Bos taurus Glioblastoma amplified sequence (NIPSNAP2)

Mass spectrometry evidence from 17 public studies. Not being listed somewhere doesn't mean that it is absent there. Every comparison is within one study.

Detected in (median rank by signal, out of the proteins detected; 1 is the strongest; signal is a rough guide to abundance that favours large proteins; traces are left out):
- myoblasts; no. 230 of 4800 (1 study)
- embryo; no. 250 of 1700 (1 study)
- 4-6 cell embryo; no. 250 of 1600 (1 study)
- 8-12 cell embryo; no. 270 of 1600 (1 study)
- longissimus thoracis muscle; no. 180 of 600 (1 study)
- skeletal muscle; no. 130 of 220 (1 study)
- kidney; no. 800 of 5200 (1 study)
- blastocyst; no. 540 of 2200 (2 studies, 410 to 660)
- oocytes; no. 310 of 560 (1 study)
- sperm; no. 830 of 2500 (1 study)
- arcuate nucleus; no. 1500 of 4300 (1 study)
- endometrial epithelial cells; no. 940 of 1700 (1 study)
- rumen epithelium; no. 1300 of 3000 (1 study)
- granulosa cells; no. 1500 of 4100 (1 study)
- submandibular gland; no. 1400 of 3100 (1 study)
- MDBK cells (Bos taurus with Caprine alphaherpesvirus 1); no. 1600 of 3100 (1 study)
- MDBK cells; no. 1600 of 3100 (1 study)

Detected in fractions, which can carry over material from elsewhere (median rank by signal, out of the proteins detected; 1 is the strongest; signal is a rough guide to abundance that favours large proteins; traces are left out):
- heart, mitochondria; no. 150 of 3500 (1 study)
- rod outer segments, membranes; no. 790 of 2900 (1 study)

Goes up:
- primary bovine myoblast lines derived from skeletal muscle and expanded in culture | conventional differentiation medium vs undifferentiated myoblasts in myoblast medium | 1.6× (n=2)